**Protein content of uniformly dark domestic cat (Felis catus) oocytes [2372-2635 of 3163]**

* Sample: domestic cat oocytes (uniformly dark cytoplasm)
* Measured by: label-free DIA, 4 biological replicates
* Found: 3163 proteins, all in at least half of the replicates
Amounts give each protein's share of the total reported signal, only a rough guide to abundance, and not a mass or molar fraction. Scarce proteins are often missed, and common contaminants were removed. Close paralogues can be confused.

* Methyltransferase N6AMT1 (N6AMT1) — 7.5 ppm
* Coiled-coil domain containing 124 (CCDC124) — 7.5 ppm, found in 3 of 4
* 2-oxoglutarate and iron-dependent oxygenase domain-containing protein 3 (OGFOD3) — 7.4 ppm, found in 3 of 4
* GRIP1 associated protein 1 (GRIPAP1) — 7.4 ppm
* Vacuolar protein sorting-associated protein 53 homolog (VPS53) — 7.4 ppm
* H/ACA ribonucleoprotein complex subunit 2 (NHP2) — 7.4 ppm, found in 2 of 4
* CCR4-NOT transcription complex subunit 9 (CNOT9) — 7.4 ppm
* Protein transport protein Sec31B (SEC31B) — 7.4 ppm
* Iron-sulfur cluster assembly 2 homolog, mitochondrial (ISCA2) — 7.4 ppm
* Centrin-3 (CETN3) — 7.4 ppm
* Transcription elongation factor SPT5 (SUPT5H) — 7.4 ppm, found in 3 of 4
* AP complex mu/sigma subunit domain-containing protein (AP3S1) — 7.4 ppm
* Histone PARylation factor 1 (HPF1) — 7.4 ppm
* NADH dehydrogenase [ubiquinone] 1 beta subcomplex subunit 11, mitochondrial (NDUFB11) — 7.4 ppm
* Nucleoporin 155 (NUP155) — 7.4 ppm
* E3 ubiquitin-protein ligase (UBR1) — 7.4 ppm, found in 3 of 4
* Dihydrolipoamide acetyltransferase component of pyruvate dehydrogenase complex (DBT) — 7.3 ppm
* Ubiquitin-conjugating enzyme E2 H (UBE2H) — 7.3 ppm
* Cleavage and polyadenylation specificity factor subunit 7 (CPSF7) — 7.3 ppm
* Phosphatidylinositol glycan anchor biosynthesis class T (PIGT) — 7.3 ppm, found in 3 of 4
* Calcium voltage-gated channel auxiliary subunit alpha2delta 2 (CACNA2D2) — 7.3 ppm
* Ubiquitin-conjugating enzyme E2 G2 (UBE2G2) — 7.3 ppm, found in 3 of 4
* UDP-glucuronic acid decarboxylase 1 (UXS1) — 7.2 ppm
* Phospholipase A2 (PLA2G4A) — 7.2 ppm, found in 3 of 4
* Zinc finger SWIM-type containing 3 (ZSWIM3) — 7.2 ppm, found in 2 of 4
* Trafficking protein particle complex subunit (TRAPPC4) — 7.2 ppm
* RAD21 cohesin complex component (RAD21) — 7.2 ppm, found in 2 of 4
* Programmed cell death protein 4 (PDCD4) — 7.2 ppm, found in 2 of 4
* AIG1-type G domain-containing protein (LOC123384082) — 7.2 ppm, found in 3 of 4
* WASH complex subunit 4 (WASHC4) — 7.2 ppm
* Glutamine synthetase (GLUL) — 7.2 ppm, found in 2 of 4
* Methylcrotonyl-CoA carboxylase subunit 1 (MCCC1) — 7.2 ppm
* ER membrane protein complex subunit 2 (EMC2) — 7.2 ppm
* Thyroid hormone receptor interactor 11 (TRIP11) — 7.2 ppm
* Protein O-GlcNAcase (OGA) — 7.2 ppm
* Cytoplasmic dynein 2 intermediate chain 2 (DYNC2I2) — 7.1 ppm
* N-acetylglucosamine-6-phosphate deacetylase (AMDHD2) — 7.1 ppm
* Adducin 3 (ADD3) — 7.1 ppm
* Leucine rich alpha-2-glycoprotein 1 (LRG1) — 7.1 ppm, found in 3 of 4
* Syntaxin 6 (STX6) — 7.1 ppm
* ADP-ribosylation factor-like protein 14 (A0A5F5XYI9) — 7.1 ppm
* GMP reductase (GMPR2) — 7 ppm
* GATOR2 complex protein MIOS (MIOS) — 7 ppm
* Lysosomal acid phosphatase (ACP2) — 7 ppm, found in 3 of 4
* Small acidic protein (CD1H11orf58) — 7 ppm
* Collagen type IX alpha 3 chain (COL9A3) — 7 ppm, found in 3 of 4
* Nuclear cap-binding protein subunit 1 (NCBP1) — 7 ppm, found in 3 of 4
* BH3-interacting domain death agonist (BID) — 6.9 ppm
* Synaptosomal-associated protein (SNAP23) — 6.9 ppm
* Pre-mRNA processing factor 39 (PRPF39) — 6.9 ppm, found in 2 of 4
* Beta-galactosidase (GLB1L2) — 6.9 ppm, found in 3 of 4
* Ral transcription factor IIA subunit 1 like (GTF2A1L) — 6.9 ppm
* Wiskott-Aldrich syndrome protein family member (WASF2) — 6.8 ppm
* L-aminoadipate-semialdehyde dehydrogenase-phosphopantetheinyl transferase (AASDHPPT) — 6.8 ppm
* Thiosulfate sulfurtransferase like domain containing 1 (TSTD1) — 6.8 ppm
* non-specific serine/threonine protein kinase (STK39) — 6.8 ppm
* Regulator of chromosome condensation (RCC1) — 6.8 ppm
* Kinesin light chain (KLC1) — 6.8 ppm
* Iron-sulfur cluster transfer protein NUBPL (NUBPL) — 6.8 ppm, found in 3 of 4
* ATP-dependent RNA helicase DDX42 (DDX42) — 6.8 ppm, found in 3 of 4
* ADP ribosylation factor interacting protein 1 (ARFIP1) — 6.8 ppm, found in 2 of 4
* G2 and S-phase expressed 1 (GTSE1) — 6.8 ppm
* Thymidylate synthase (TYMS) — 6.8 ppm
* Deoxyribose-phosphate aldolase (DERA) — 6.8 ppm, found in 3 of 4
* Protein enabled homolog (ENAH) — 6.8 ppm, found in 3 of 4
* Cleavage and polyadenylation specificity factor subunit 3 (CPSF3) — 6.7 ppm
* Vacuolar protein-sorting-associated protein 36 (VPS36) — 6.7 ppm
* Sulfhydryl oxidase (QSOX1) — 6.7 ppm, found in 3 of 4
* Heterogeneous nuclear ribonucleoprotein A1 like 2 (HNRNPA1L2) — 6.7 ppm
* Ras-related protein Rab-4 (RAB4A) — 6.7 ppm
* Elongation factor like GTPase 1 (EFL1) — 6.7 ppm
* Cordon-bleu WH2 repeat protein like 1 (COBLL1) — 6.7 ppm, found in 3 of 4
* Phospholipase B-like (PLBD1) — 6.7 ppm
* Programmed cell death protein 10 (PDCD10) — 6.7 ppm
* Phosphatidylinositol 5-phosphate 4-kinase type-2 alpha (PIP4K2A) — 6.7 ppm
* non-specific serine/threonine protein kinase (STK38L) — 6.7 ppm
* Phosphatidylserine decarboxylase proenzyme, mitochondrial (PISD) — 6.7 ppm
* lysophospholipase (PNPLA6) — 6.7 ppm
* ATP-binding cassette sub-family E member 1 (ABCE1) — 6.7 ppm
* SRA stem-loop-interacting RNA-binding protein, mitochondrial (SLIRP) — 6.7 ppm, found in 3 of 4
* peptidylprolyl isomerase (FKBP15) — 6.7 ppm
* RNA helicase (DHX58) — 6.7 ppm
* Receptor protein-tyrosine kinase (EGFR) — 6.7 ppm, found in 2 of 4
* Galectin (LGALS8) — 6.6 ppm
* OTU deubiquitinase with linear linkage specificity (OTULIN) — 6.6 ppm
* Protein-lysine N-trimethyltransferase SMYD5 (SMYD5) — 6.6 ppm
* Carbohydrate sulfotransferase (CHST12) — 6.6 ppm, found in 3 of 4
* Nucleoporin SEH1 (SEH1L) — 6.6 ppm
* Peptidyl-prolyl cis-trans isomerase E (PPIE) — 6.6 ppm
* La-related protein 7 (LARP7) — 6.6 ppm
* Pyridoxine-5'-phosphate oxidase (PNPO) — 6.6 ppm
* COMM domain-containing protein (COMMD7) — 6.6 ppm
* Syntaxin-4 (STX4) — 6.6 ppm
* Dynactin subunit 4 (DCTN4) — 6.6 ppm
* Serine/threonine-protein kinase Chk1 (CHEK1) — 6.6 ppm, found in 2 of 4
* Squalene synthase (FDFT1) — 6.5 ppm
* Reticulocalbin-3 (RCN3) — 6.5 ppm
* Inhibitor of nuclear factor kappa-B kinase subunit beta (IKBKB) — 6.5 ppm
* Structural maintenance of chromosomes protein (SMC4) — 6.5 ppm
* Hexosyltransferase (B3GNT4) — 6.5 ppm
* Metabolism of cobalamin associated A (MMAA) — 6.5 ppm
* Serine/threonine-protein kinase Nek9 (NEK9) — 6.4 ppm, found in 3 of 4
* Protein-glutamine gamma-glutamyltransferase 2 (TGM2) — 6.4 ppm, found in 3 of 4
* Galactocerebrosidase (GALC) — 6.4 ppm
* Peroxisomal biogenesis factor 19 (PEX19) — 6.4 ppm
* Nuclear pore complex protein Nup98-Nup96 (NUP98) — 6.4 ppm
* Glycogen [starch] synthase (GYS1) — 6.4 ppm
* EF-hand domain family member D2 (EFHD2) — 6.4 ppm
* Dynein light intermediate chain (DYNC1LI2) — 6.3 ppm, found in 3 of 4
* Signal transducing adaptor molecule (STAM) — 6.3 ppm, found in 3 of 4
* Protein GOLM2 (GOLM2) — 6.3 ppm
* Core histone macro-H2A (MACROH2A2) — 6.3 ppm, found in 2 of 4
* Serine/threonine-protein phosphatase 4 regulatory subunit 1 (PPP4R1) — 6.3 ppm
* Endophilin-A2 (SH3GL1) — 6.3 ppm, found in 2 of 4
* Octanoyl-[acyl-carrier-protein]:protein N-octanoyltransferase LIPT2, mitochondrial (LIPT2) — 6.3 ppm
* Metaxin (MTX3) — 6.3 ppm, found in 3 of 4
* SH3 domain-binding glutamic acid-rich-like protein (SH3BGRL) — 6.3 ppm, found in 2 of 4
* DBIRD complex subunit ZNF326 (ZNF326) — 6.2 ppm, found in 2 of 4
* Threonine synthase like 1 (THNSL1) — 6.2 ppm
* Structural maintenance of chromosomes protein (SMC1A) — 6.2 ppm, found in 2 of 4
* Stalled ribosome sensor GCN1 (GCN1) — 6.2 ppm
* Lipase H (LIPH) — 6.2 ppm
* Distal membrane-arm assembly complex protein 2 (DMAC2) — 6.2 ppm
* Alpha-L-iduronidase (IDUA) — 6.1 ppm, found in 2 of 4
* Neurogenic locus notch homolog protein 2 (NOTCH2) — 6.1 ppm, found in 2 of 4
* Calcineurin like EF-hand protein 1 (CHP1) — 6.1 ppm
* Histone acetyltransferase type B catalytic subunit (HAT1) — 6.1 ppm
* TIA1 cytotoxic granule associated RNA binding protein like 1 (TIAL1) — 6.1 ppm, found in 2 of 4
* Sorting nexin 6 (SNX6) — 6 ppm
* Steroid 17-alpha-hydroxylase/17,20 lyase (CYP17A1) — 6 ppm, found in 2 of 4
* DAZ-associated protein 1 (DAZAP1) — 6 ppm, found in 3 of 4
* Transcription initiation factor IIE subunit beta (GTF2E2) — 6 ppm
* N-acetylneuraminate lyase (NPL) — 6 ppm
* Protein ECT2 (ECT2) — 6 ppm, found in 2 of 4
* Phospholipase B1, membrane-associated (PLB1) — 6 ppm
* Eukaryotic translation initiation factor 3 subunit M (EIF3M) — 6 ppm
* Arginine-hydroxylase NDUFAF5, mitochondrial (NDUFAF5) — 6 ppm
* BolA family member 1 (A0A5F5XV25) — 6 ppm, found in 3 of 4
* Phosphofurin acidic cluster sorting protein 1 (PACS1) — 5.9 ppm
* Scaffold protein ILK (ILK) — 5.9 ppm, found in 3 of 4
* Density-regulated protein (DENR) — 5.9 ppm, found in 3 of 4
* WD repeat-containing protein 18 (WDR18) — 5.9 ppm
* Haloacid dehalogenase-like hydrolase domain-containing protein 3 (HDHD3) — 5.9 ppm
* Rab GTPase-activating protein 1-like (RABGAP1L) — 5.9 ppm
* DNA ligase (LIG1) — 5.9 ppm
* Molybdenum cofactor biosynthesis protein 1 (MOCS1) — 5.8 ppm, found in 3 of 4
* PDZ and LIM domain protein 7 (PDLIM7) — 5.8 ppm
* Aldehyde dehydrogenase family 16 member A1 (ALDH16A1) — 5.8 ppm, found in 2 of 4
* EKC/KEOPS complex subunit TPRKB (TPRKB) — 5.8 ppm, found in 2 of 4
* Ubiquitin carboxyl-terminal hydrolase 48 (USP48) — 5.8 ppm
* Small ribosomal subunit protein mS29 (DAP3) — 5.8 ppm, found in 3 of 4
* VPS50 subunit of EARP/GARPII complex (VPS50) — 5.8 ppm
* BAG family molecular chaperone regulator 3 (BAG3) — 5.8 ppm
* Menin (MEN1) — 5.8 ppm
* Transmembrane protein 106B (TMEM106B) — 5.8 ppm
* WD repeat, SAM and U-box domain-containing protein 1 (WDSUB1) — 5.7 ppm, found in 3 of 4
* Vacuolar protein sorting-associated protein 45 (VPS45) — 5.7 ppm
* Adenylyl cyclase-associated protein (CAP2) — 5.7 ppm
* SHC-transforming protein 1 (SHC1) — 5.7 ppm
* DNA repair protein RAD50 (RAD50) — 5.7 ppm
* Carbamoyl-phosphate synthase [ammonia], mitochondrial (CPS1) — 5.7 ppm, found in 2 of 4
* Syntaxin-3 (STX3) — 5.7 ppm, found in 2 of 4
* Inositol hexakisphosphate and diphosphoinositol-pentakisphosphate kinase (PPIP5K2) — 5.7 ppm
* Vacuolar protein sorting-associated protein 28 homolog (VPS28) — 5.6 ppm
* Vacuolar protein sorting-associated protein 52 homolog (A0A5F5XUS6) — 5.6 ppm
* non-specific serine/threonine protein kinase (CIT) — 5.6 ppm
* Vacuolar protein sorting-associated protein 16 homolog (VPS16) — 5.6 ppm
* non-specific serine/threonine protein kinase (WNK1) — 5.6 ppm
* C-terminal-binding protein 2 (CTBP2) — 5.6 ppm, found in 2 of 4
* ER membrane protein complex subunit 10 (EMC10) — 5.6 ppm
* Alpha-1,4 glucan phosphorylase (PYGM) — 5.6 ppm, found in 3 of 4
* Translational activator of cytochrome c oxidase 1 (TACO1) — 5.6 ppm, found in 3 of 4
* protein kinase C (PRKCD) — 5.6 ppm
* Solute carrier family 2, facilitated glucose transporter member 6 (SLC2A6) — 5.6 ppm, found in 3 of 4
* Ribosomal protein S6 kinase (RPS6KA3) — 5.6 ppm
* Bis(5'-adenosyl)-triphosphatase (FHIT) — 5.6 ppm
* RNA binding motif protein 25 (RBM25) — 5.5 ppm
* phosphatidylinositol-3,5-bisphosphate 3-phosphatase (MTMR4) — 5.5 ppm
* Phosphatidylinositol 3-kinase catalytic subunit type 3 (PIK3C3) — 5.5 ppm
* Protein-arginine deiminase (PADI3) — 5.5 ppm, found in 2 of 4
* Protein polybromo-1 (PBRM1) — 5.5 ppm, found in 2 of 4
* Periplakin (PPL) — 5.5 ppm
* Proteasome activator subunit 3 (PSME3) — 5.5 ppm
* Aldehyde dehydrogenase 1 family member A2 (ALDH1A2) — 5.4 ppm, found in 2 of 4
* 1-phosphatidylinositol 4,5-bisphosphate phosphodiesterase gamma (PLCG2) — 5.4 ppm, found in 3 of 4
* Exportin-5 (XPO5) — 5.4 ppm
* Vacuolar protein sorting 13 homolog C (VPS13C) — 5.4 ppm
* Probable arginine--tRNA ligase, mitochondrial (RARS2) — 5.4 ppm
* Deubiquitinating protein VCPIP1 (VCPIP1) — 5.4 ppm
* FAM21/CAPZIP domain-containing protein (LOC101096765) — 5.4 ppm
* Transmembrane protein 120B (TMEM120B) — 5.4 ppm, found in 3 of 4
* Nucleoredoxin (NXN) — 5.4 ppm
* Signal peptidase complex subunit 3 (SPCS3) — 5.4 ppm
* MAP kinase-activating death domain protein (MADD) — 5.4 ppm
* Autophagy related 2B (ATG2B) — 5.4 ppm
* Tenascin (TNC) — 5.4 ppm, found in 3 of 4
* Axin interactor, dorsalization-associated protein (AIDA) — 5.3 ppm
* Microtubule actin crosslinking factor 1 (MACF1) — 5.3 ppm
* Calcium-transporting ATPase (ATP2C1) — 5.3 ppm
* Protein dpy-30 homolog (DPY30) — 5.3 ppm, found in 3 of 4
* Methionine aminopeptidase 2 (METAP2) — 5.3 ppm
* Large ribosomal subunit protein uL24m (MRPL24) — 5.3 ppm, found in 3 of 4
* RNA-binding protein 42 (RBM42) — 5.3 ppm
* Transcription elongation regulator 1 (TCERG1) — 5.3 ppm, found in 2 of 4
* Caveolae associated protein 2 (CAVIN2) — 5.3 ppm, found in 2 of 4
* Transformer-2 protein homolog alpha (TRA2A) — 5.3 ppm
* 5'-nucleotidase (NT5E) — 5.3 ppm
* Ubiquitin-like domain-containing protein (DDI2) — 5.3 ppm, found in 3 of 4
* Protein-arginine deiminase (PADI2) — 5.2 ppm, found in 3 of 4
* Nuclear receptor coactivator 5 (NCOA5) — 5.2 ppm
* Replication factor C subunit 2 (RFC2) — 5.2 ppm, found in 3 of 4
* Toll-like receptor 3 (TLR3) — 5.2 ppm
* Eukaryotic translation initiation factor 2A (EIF2A) — 5.2 ppm
* Procollagen C-endopeptidase enhancer (PCOLCE) — 5.2 ppm, found in 3 of 4
* Activator 1 subunit 5 (RFC5) — 5.2 ppm
* CST complex subunit STN1 (STN1) — 5.2 ppm
* Coiled-coil domain containing 88C (CCDC88C) — 5.2 ppm, found in 3 of 4
* Oxysterol-binding protein (OSBPL9) — 5.1 ppm
* Erythroid differentiation regulatory factor 1 (EDRF1) — 5.1 ppm
* Protein Niban 2 (NIBAN2) — 5.1 ppm, found in 2 of 4
* Probable ATP-dependent RNA helicase DDX46 (DDX46) — 5.1 ppm, found in 3 of 4
* Metallo-beta-lactamase domain-containing protein 1 (MBLAC1) — 5.1 ppm, found in 2 of 4
* Proteasome assembly chaperone 2 (PSMG2) — 5.1 ppm
* Ubiquitin carboxyl-terminal hydrolase 47 (USP47) — 5 ppm
* Protein kinase C (PRKCA) — 5 ppm
* [F-actin]-monooxygenase MICAL1 (MICAL1) — 5 ppm, found in 3 of 4
* NADH:ubiquinone oxidoreductase complex assembly factor 2 (NDUFAF2) — 5 ppm
* Trafficking protein particle complex subunit 12 (TRAPPC12) — 5 ppm
* H/ACA ribonucleoprotein complex subunit (GAR1) — 5 ppm
* Carbonic anhydrase 8 (CA8) — 5 ppm
* tRNA methyltransferase 10 homolog C (TRMT10C) — 5 ppm
* Protein transport protein SEC23 (SEC23B) — 4.9 ppm
* Trafficking protein particle complex subunit 2-like protein (TRAPPC2L) — 4.9 ppm
* Lectin, mannose binding 2 like (LMAN2L) — 4.9 ppm
* AarF domain containing kinase 2 (ADCK2) — 4.9 ppm, found in 2 of 4
* Inositol polyphosphate-5-phosphatase F (INPP5F) — 4.9 ppm
* phosphopyruvate hydratase (ENO2) — 4.9 ppm, found in 2 of 4
* hexokinase (HK1) — 4.9 ppm
* Golgin subfamily A conserved domain-containing protein (A0A2I2UP36) — 4.9 ppm
* Protein odr-4 homolog (ODR4) — 4.9 ppm
* E3 ubiquitin-protein ligase (TRIP12) — 4.9 ppm
* Phosphatidylinositol-3,5-bisphosphate 3-phosphatase MTMR2 (MTMR2) — 4.9 ppm
* Large ribosomal subunit protein uL29m (MRPL47) — 4.9 ppm
* Casein kinase I isoform alpha (CSNK1A1) — 4.9 ppm
* Epidermal growth factor receptor substrate 15 (EPS15) — 4.9 ppm
* Ubiquitin-like domain-containing CTD phosphatase 1 (UBLCP1) — 4.8 ppm
* Coronin (CORO1C) — 4.8 ppm
* Ras homolog family member T2 (RHOT2) — 4.8 ppm, found in 3 of 4
* Angiotensin-converting enzyme (ACE) — 4.8 ppm
* Signal transducing adaptor molecule 2 (STAM2) — 4.8 ppm
* Alpha-(1,6)-fucosyltransferase (FUT8) — 4.7 ppm
* Protein C10 (CB4H12orf57) — 4.7 ppm
* Target of myb1 membrane trafficking protein (TOM1) — 4.7 ppm
* Calpain-7 (CAPN7) — 4.7 ppm
* Glycylpeptide N-tetradecanoyltransferase (NMT1) — 4.7 ppm
* Engulfment and cell motility 2 (ELMO2) — 4.7 ppm, found in 3 of 4
* Wings apart-like protein homolog (WAPL) — 4.7 ppm
* Alpha-amylase (AMY2B) — 4.7 ppm, found in 2 of 4
* Glycosylphosphatidylinositol anchor attachment 1 protein (GPAA1) — 4.7 ppm
* Glyceraldehyde-3-phosphate dehydrogenase (A0A5F5XGK1) — 4.7 ppm
* WH2 domain-containing protein (WASHC1) — 4.6 ppm
* 45 kDa calcium-binding protein (SDF4) — 4.6 ppm, found in 2 of 4
* Coronin (CORO7) — 4.6 ppm
* E2 ubiquitin-conjugating enzyme (UBE2S) — 4.6 ppm